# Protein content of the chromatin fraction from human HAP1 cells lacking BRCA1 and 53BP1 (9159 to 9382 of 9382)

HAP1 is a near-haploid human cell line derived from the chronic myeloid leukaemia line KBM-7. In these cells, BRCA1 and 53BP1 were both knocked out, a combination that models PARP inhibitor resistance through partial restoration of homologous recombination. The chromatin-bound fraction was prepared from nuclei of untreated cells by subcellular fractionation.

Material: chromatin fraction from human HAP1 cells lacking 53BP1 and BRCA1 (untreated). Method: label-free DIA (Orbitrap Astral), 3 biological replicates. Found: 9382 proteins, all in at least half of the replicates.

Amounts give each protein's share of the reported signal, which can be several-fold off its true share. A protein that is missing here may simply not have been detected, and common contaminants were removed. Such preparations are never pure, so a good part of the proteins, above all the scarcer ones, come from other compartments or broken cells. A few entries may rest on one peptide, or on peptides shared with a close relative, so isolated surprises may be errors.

StAR-related lipid transfer protein 13 (STARD13): 1.4 ppm; Shieldin complex subunit 2 (SHLD2): 1.3 ppm, found in 2 of 3; Tumor necrosis factor alpha-induced protein 8-like protein 1 (TNFAIP8L1): 1.3 ppm, found in 2 of 3; Uncharacterized protein C2orf72 (C2orf72): 1.3 ppm, found in 2 of 3; SH2 domain-containing protein 1A (SH2D1A): 1.3 ppm; Transcription factor Ovo-like 2 (OVOL2): 1.3 ppm, found in 2 of 3; Cytoplasmic polyadenylation element-binding protein 2 (CPEB2): 1.3 ppm; TLC domain-containing protein 1 (TLCD1): 1.3 ppm; Methyltransferase-like protein 22 (METTL22): 1.3 ppm; RUN domain-containing protein 3B (RUNDC3B): 1.3 ppm; Zinc finger protein 7 (ZNF7): 1.3 ppm; Neural proliferation differentiation and control protein 1 (NPDC1): 1.3 ppm; Zinc finger protein 410 (ZNF410): 1.3 ppm, found in 2 of 3; E3 ubiquitin-protein ligase TRIM7 (TRIM7): 1.3 ppm; Lysine-specific demethylase 7A (KDM7A): 1.3 ppm, found in 2 of 3; SH2B adapter protein 2 (SH2B2): 1.3 ppm; DNA-directed DNA/RNA polymerase mu (POLM): 1.3 ppm; NBPF family member NBPF6 (NBPF6/NBPF4): 1.3 ppm, found in 2 of 3; F-box only protein 31 (FBXO31): 1.3 ppm.
SRR1-like protein (SRRD): 1.3 ppm, found in 2 of 3; FH2 domain-containing protein 1 (FHDC1): 1.3 ppm; Ankyrin repeat domain-containing protein 10 (ANKRD10): 1.3 ppm, found in 2 of 3; Vesicle-associated membrane protein 4 (VAMP4): 1.3 ppm, found in 2 of 3; T-cell activation inhibitor, mitochondrial (TCAIM): 1.3 ppm; Transcription factor SOX-7 (SOX7): 1.3 ppm; Alpha-protein kinase 1 (ALPK1): 1.3 ppm; Transcription factor MafK (MAFK): 1.3 ppm, found in 2 of 3; Cyclic AMP-responsive element-binding protein 3-like protein 2 (CREB3L2): 1.3 ppm, found in 2 of 3; Sodium- and chloride-dependent glycine transporter 1 (SLC6A9): 1.3 ppm; Electroneutral sodium bicarbonate exchanger 1 (SLC4A8): 1.3 ppm; Probable proton-coupled zinc antiporter SLC30A4 (SLC30A4): 1.3 ppm; Small conductance calcium-activated potassium channel protein 2 (KCNN2): 1.3 ppm, found in 2 of 3; Interferon-related developmental regulator 1 (IFRD1): 1.3 ppm; Cilia- and flagella-associated protein 251 (CFAP251): 1.2 ppm, found in 2 of 3; Transmembrane protein 200A (TMEM200A): 1.2 ppm; Zinc finger protein 584 (ZNF584): 1.2 ppm; Plakophilin-1 (PKP1): 1.2 ppm, found in 2 of 3; E3 ubiquitin-protein ligase pellino homolog 1 (PELI1): 1.2 ppm, found in 2 of 3.
Polypeptide N-acetylgalactosaminyltransferase 6 (GALNT6): 1.2 ppm; Ataxin-7-like protein 2 (ATXN7L2): 1.2 ppm; Phosphatidylinositol 4,5-bisphosphate 5-phosphatase A (INPP5J): 1.2 ppm; Queuosine-tRNA galactosyltransferase (B3GNTL1): 1.2 ppm, found in 2 of 3; BTB/POZ domain-containing protein 7 (BTBD7): 1.2 ppm; Kynurenine formamidase (AFMID): 1.2 ppm; Helicase POLQ-like (HELQ): 1.2 ppm; Rho-related BTB domain-containing protein 2 (RHOBTB2): 1.2 ppm, found in 2 of 3; Zinc finger protein 513 (ZNF513): 1.2 ppm, found in 2 of 3; Antiviral innate immune response effector IFIT1 (IFIT1): 1.2 ppm; Protein-glucosylgalactosylhydroxylysine glucosidase (PGGHG): 1.2 ppm, found in 2 of 3; Lebercilin (LCA5): 1.2 ppm, found in 2 of 3; E3 ubiquitin-protein ligase TRIM39 (TRIM39): 1.2 ppm, found in 2 of 3; Homeobox protein MSX-1 (MSX1/MSX2): 1.2 ppm, found in 2 of 3; AP-4 complex accessory subunit RUSC2 (RUSC2): 1.2 ppm, found in 2 of 3; Phospholipid-transporting ATPase ID (ATP8B2): 1.2 ppm, found in 2 of 3; Fructose-bisphosphate aldolase B (ALDOB/ALDOC): 1.2 ppm; KAT8 regulatory NSL complex subunit 1-like protein (KANSL1L): 1.2 ppm; Proton myo-inositol cotransporter (SLC2A13): 1.2 ppm.
FGGY carbohydrate kinase domain-containing protein (FGGY): 1.2 ppm, found in 2 of 3; Tubulin monoglutamylase TTLL4 (TTLL4): 1.2 ppm, found in 2 of 3; Lysosomal-trafficking regulator (LYST): 1.2 ppm; Cocaine esterase (CES2): 1.2 ppm, found in 2 of 3; SKI family transcriptional corepressor 2 (SKOR2): 1.2 ppm; High affinity 3',5'-cyclic-AMP phosphodiesterase 7A (PDE7A): 1.2 ppm, found in 2 of 3; Ras-related protein Rab-9B (RAB9B): 1.2 ppm, found in 2 of 3; Transmembrane protein 14C (TMEM14C): 1.2 ppm, found in 2 of 3; Nuclear receptor ROR-alpha (RORA): 1.2 ppm; LHFPL tetraspan subfamily member 2 protein (LHFPL2): 1.1 ppm, found in 2 of 3; Protein Tob2 (TOB2): 1.1 ppm, found in 2 of 3; Glutamate receptor ionotropic, kainate 3 (GRIK3): 1.1 ppm, found in 2 of 3; Zinc finger protein 200 (ZNF200): 1.1 ppm; Transcription factor E2F2 (E2F2): 1.1 ppm; Sulfotransferase 1A3 (SULT1A3): 1.1 ppm, found in 2 of 3; Nucleotide sugar transporter SLC35D2 (SLC35D2): 1.1 ppm; Mitochondrial inner membrane protease ATP23 homolog (ATP23): 1.1 ppm; Leucine zipper putative tumor suppressor 1 (LZTS1): 1.1 ppm, found in 2 of 3; WD repeat-containing protein 5B (WDR5B): 1.1 ppm.
Armadillo repeat-containing protein 2 (ARMC2): 1.1 ppm, found in 2 of 3; BTB/POZ domain-containing protein KCTD17 (KCTD17): 1.1 ppm; Mastermind-like domain-containing protein 1 (MAMLD1): 1.1 ppm, found in 2 of 3; Cytochrome P450 1B1 (CYP1B1): 1.1 ppm; Multiple C2 and transmembrane domain-containing protein 1 (MCTP1): 1.1 ppm; Endothelin-converting enzyme 2 (ECE2/EEF1AKMT4-ECE2): 1.1 ppm, found in 2 of 3; Transcription factor 15 (TCF15): 1.1 ppm; THAP domain-containing protein 10 (THAP10): 1.1 ppm, found in 2 of 3; Ras-related protein Rab-32 (RAB32): 1.1 ppm; CCAAT/enhancer-binding protein gamma (CEBPG): 1.1 ppm; Zinc transporter ZIP9 (SLC39A9): 1.1 ppm, found in 2 of 3; Frizzled-1 (FZD1): 1.1 ppm, found in 2 of 3; Caprin-2 (CAPRIN2): 1.1 ppm; Zinc finger protein 682 (ZNF682): 1.1 ppm; Nuclear apoptosis-inducing factor 1 (NAIF1): 1.1 ppm; Ubiquitin carboxyl-terminal hydrolase 53 (USP53): 1 ppm; Pleckstrin homology domain-containing family M member 1 (PLEKHM1): 1 ppm; Sodium channel modifier 1 (SCNM1): 1 ppm, found in 2 of 3; Metalloproteinase inhibitor 2 (TIMP2): 1 ppm, found in 2 of 3.
Ubiquitin carboxyl-terminal hydrolase 43 (USP43): 1 ppm; Peroxisome proliferator-activated receptor gamma coactivator-related protein 1 (PPRC1): 1 ppm, found in 2 of 3; Centrosomal protein kizuna (KIZ): 1 ppm; Zinc finger and SCAN domain-containing protein 5B (ZSCAN5B/ZSCAN5A): 1 ppm; PR domain zinc finger protein 4 (PRDM4): 1 ppm, found in 2 of 3; Testis-expressed protein 9 (TEX9): 1 ppm; GA-binding protein subunit beta-1 (GABPB1): 1 ppm, found in 2 of 3; Zinc finger protein 888 (ZNF888): 0.99 ppm; Epithelial discoidin domain-containing receptor 1 (DDR1): 0.99 ppm, found in 2 of 3; Coiled-coil domain-containing protein 15 (CCDC15): 0.98 ppm; Polyamine deacetylase HDAC10 (HDAC10): 0.98 ppm; Interferon-induced transmembrane protein 1 (IFITM1/IFITM3/IFITM2): 0.97 ppm, found in 2 of 3; Zinc finger protein 436 (ZNF436): 0.97 ppm, found in 2 of 3; Serine/threonine-protein kinase NLK (NLK): 0.96 ppm, found in 2 of 3; Neurotrophin receptor-interacting factor homolog (ZNF274): 0.96 ppm; Transmembrane protein 98 (TMEM98): 0.96 ppm; Centrosomal protein of 112 kDa (CEP112): 0.94 ppm, found in 2 of 3; Zinc finger protein 853 (ZNF853): 0.94 ppm; Transmembrane protein 242 (TMEM242): 0.93 ppm, found in 2 of 3.
TBC1 domain family member 8 (TBC1D8): 0.92 ppm; Zinc finger protein 335 (ZNF335): 0.92 ppm; Transcription factor HES-1 (HES1): 0.91 ppm, found in 2 of 3; Zinc finger protein 276 (ZNF276): 0.91 ppm; NEDD4 family-interacting protein 2 (NDFIP2): 0.91 ppm, found in 2 of 3; Protein chibby homolog 1 (CBY1): 0.9 ppm; 5-azacytidine-induced protein 2 (AZI2): 0.9 ppm, found in 2 of 3; C1q-related factor (C1QL1): 0.9 ppm; Zinc finger protein 808 (ZNF808): 0.9 ppm; Bone morphogenetic protein 1 (BMP1): 0.9 ppm; Signal peptide peptidase-like 3 (SPPL3): 0.9 ppm; Phospholipid-transporting ATPase ABCA1 (ABCA1): 0.89 ppm; Zinc finger X-linked protein ZXDA (ZXDA/ZXDB): 0.89 ppm; Fucose mutarotase (FUOM): 0.89 ppm; Zinc finger protein 30 homolog (ZFP30): 0.88 ppm, found in 2 of 3; Runt-related transcription factor 1 (RUNX1): 0.87 ppm, found in 2 of 3; Lateral signaling target protein 2 homolog (ZFYVE28): 0.87 ppm; Glutamate receptor ionotropic, delta-1 (GRID1): 0.86 ppm, found in 2 of 3; SUMO-specific isopeptidase USPL1 (USPL1): 0.86 ppm.
Serine/threonine-protein kinase PLK4 (PLK4): 0.85 ppm, found in 2 of 3; Ubiquitin carboxyl-terminal hydrolase 50 (USP50): 0.85 ppm, found in 2 of 3; Protein FAM53B (FAM53B): 0.84 ppm, found in 2 of 3; Caspase recruitment domain-containing protein 10 (CARD10): 0.84 ppm; Roundabout homolog 2 (ROBO2): 0.83 ppm; DNA excision repair protein ERCC-6-like 2 (ERCC6L2): 0.82 ppm, found in 2 of 3; Polypeptide N-acetylgalactosaminyltransferase 3 (GALNT3): 0.82 ppm; Protein MGARP (MGARP): 0.81 ppm, found in 2 of 3; Protein AF-17 (MLLT6): 0.81 ppm, found in 2 of 3; Transcription factor ATOH8 (ATOH8): 0.81 ppm, found in 2 of 3; DNA helicase MCM9 (MCM9): 0.81 ppm; Poly [ADP-ribose] polymerase tankyrase-2 (TNKS2): 0.8 ppm; Sperm-associated antigen 16 protein (SPAG16): 0.8 ppm, found in 2 of 3; Kelch-like protein 28 (KLHL28): 0.8 ppm, found in 2 of 3; Protein FAM171B (FAM171B): 0.8 ppm, found in 2 of 3; Chordin-like protein 1 (CHRDL1): 0.8 ppm, found in 2 of 3; Homologous recombination OB-fold protein (HROB): 0.79 ppm, found in 2 of 3; Ectonucleotide pyrophosphatase/phosphodiesterase family member 5 (ENPP5): 0.78 ppm, found in 2 of 3; Synapsin-1 (SYN1): 0.77 ppm.
Ciliogenesis and planar polarity effector 2 (CPLANE2): 0.77 ppm, found in 2 of 3; Multiple C2 and transmembrane domain-containing protein 2 (MCTP2): 0.76 ppm; Zinc finger protein 836 (ZNF836): 0.75 ppm; Endogenous retrovirus group K member 7 Gag polyprotein (ERVK-7): 0.75 ppm, found in 2 of 3; Zinc finger protein 680 (ZNF680): 0.74 ppm; Integrin beta-4 (ITGB4): 0.72 ppm; Zinc finger protein 623 (ZNF623): 0.72 ppm, found in 2 of 3; Transgelin (TAGLN): 0.71 ppm, found in 2 of 3; Dedicator of cytokinesis protein 3 (DOCK3): 0.71 ppm, found in 2 of 3; Serine/threonine-protein kinase Nek8 (NEK8): 0.71 ppm, found in 2 of 3; Jouberin (AHI1): 0.7 ppm, found in 2 of 3; Transcription factor 19 (TCF19): 0.7 ppm, found in 2 of 3; von Willebrand factor A domain-containing protein 5A (VWA5A): 0.7 ppm, found in 2 of 3; Transcription factor-like 5 protein (TCFL5): 0.69 ppm; Midnolin (MIDN): 0.68 ppm; Transmembrane protein 127 (TMEM127): 0.67 ppm, found in 2 of 3; Nesprin-3 (SYNE3): 0.66 ppm, found in 2 of 3; Collagen alpha-1(XXV) chain (COL25A1): 0.65 ppm, found in 2 of 3; Zinc finger MYM-type protein 6 (ZMYM6): 0.65 ppm, found in 2 of 3.
Death effector domain-containing protein (DEDD): 0.65 ppm, found in 2 of 3; D-ribitol-5-phosphate cytidylyltransferase (CRPPA): 0.65 ppm; t-SNARE domain-containing protein 1 (TSNARE1): 0.64 ppm, found in 2 of 3; TBC1 domain family member 19 (TBC1D19): 0.64 ppm; Protein turtle homolog B (IGSF9B): 0.64 ppm, found in 2 of 3; Zinc finger protein 723 (ZNF723): 0.63 ppm, found in 2 of 3; Josephin-2 (JOSD2): 0.63 ppm, found in 2 of 3; Ubiquitin-ribosomal protein eL40 fusion protein (UBA52): 0.62 ppm, found in 2 of 3; HMG domain-containing protein 3 (HMGXB3): 0.62 ppm; Osteopontin (SPP1): 0.62 ppm, found in 2 of 3; Inactive histone-lysine N-methyltransferase 2E (KMT2E): 0.62 ppm, found in 2 of 3; Voltage-gated potassium channel subunit beta-2 (KCNAB2): 0.62 ppm; Metallothionein-2 (MT2A/MT1G/MT1X): 0.62 ppm; C-type lectin domain family 2 member B (CLEC2B): 0.61 ppm, found in 2 of 3; Zinc finger protein ZIC 5 (ZIC5): 0.61 ppm; Proline-rich transmembrane protein 3 (PRRT3): 0.61 ppm, found in 2 of 3; Zinc finger protein basonuclin-2 (BNC2): 0.6 ppm; dTDP-D-glucose 4,6-dehydratase (TGDS): 0.6 ppm; NUAK family SNF1-like kinase 1 (NUAK1): 0.6 ppm, found in 2 of 3.
Zinc finger and BTB domain-containing protein 18 (ZBTB18): 0.57 ppm, found in 2 of 3; Ectonucleoside triphosphate diphosphohydrolase 7 (ENTPD7): 0.57 ppm, found in 2 of 3; FUN14 domain-containing protein 1 (FUNDC1): 0.57 ppm, found in 2 of 3; MAP6 domain-containing protein 1 (MAP6D1): 0.56 ppm, found in 2 of 3; Insulin-like growth factor-binding protein-like 1 (IGFBPL1): 0.55 ppm, found in 2 of 3; Pyridine nucleotide-disulfide oxidoreductase domain-containing protein 2 (PYROXD2): 0.53 ppm, found in 2 of 3; GSK-3-binding protein FRAT2 (FRAT2): 0.52 ppm, found in 2 of 3; RING finger protein 39 (RNF39): 0.5 ppm, found in 2 of 3; Glutamate-rich protein 3 (ERICH3): 0.5 ppm, found in 2 of 3; Zinc finger and BTB domain-containing protein 8A (ZBTB8A): 0.49 ppm, found in 2 of 3; Trafficking protein particle complex subunit 14 (TRAPPC14): 0.49 ppm; Zinc finger protein 107 (ZNF107): 0.48 ppm; Centrosomal protein of 70 kDa (CEP70): 0.48 ppm, found in 2 of 3; Pleckstrin homology domain-containing family M member 3 (PLEKHM3): 0.47 ppm, found in 2 of 3; BPI fold-containing family B member 1 (BPIFB1): 0.47 ppm, found in 2 of 3; EF-hand calcium-binding domain-containing protein 11 (EFCAB11): 0.46 ppm; Ribonuclease SLFN12 (SLFN12): 0.43 ppm, found in 2 of 3; Zinc finger protein 391 (ZNF391): 0.43 ppm, found in 2 of 3; Pleckstrin homology-like domain family B member 2 (PHLDB2): 0.41 ppm, found in 2 of 3.
WD repeat and SOCS box-containing protein 2 (WSB2): 0.41 ppm, found in 2 of 3; Zinc finger protein 773 (ZNF773): 0.4 ppm, found in 2 of 3; Zinc finger protein 423 (ZNF423/ZNF521): 0.39 ppm, found in 2 of 3; Rho GTPase-activating protein 33 (ARHGAP33): 0.38 ppm, found in 2 of 3; GTP-binding protein Rit1 (RIT1): 0.34 ppm, found in 2 of 3; Serine/threonine-protein kinase pim-2 (PIM2): 0.34 ppm, found in 2 of 3; Neuromedin-B (NMB): 0.3 ppm; Carbohydrate sulfotransferase 2 (CHST2): 0.25 ppm, found in 2 of 3; Tubulinyl-Tyr carboxypeptidase 1 (VASH1): 0.25 ppm, found in 2 of 3; Microtubule organization protein AKNA (AKNA): 0.24 ppm; RWD domain-containing protein 3 (RWDD3): 0.23 ppm, found in 2 of 3; Voltage-gated inwardly rectifying potassium channel KCNH2 (KCNH2): 0.23 ppm; Transcription factor RFX4 (RFX4): 0.19 ppm, found in 2 of 3; Transcription factor Dp-2 (TFDP2): 0.19 ppm; Large ribosomal subunit protein bL36m (MRPL36): 0.18 ppm.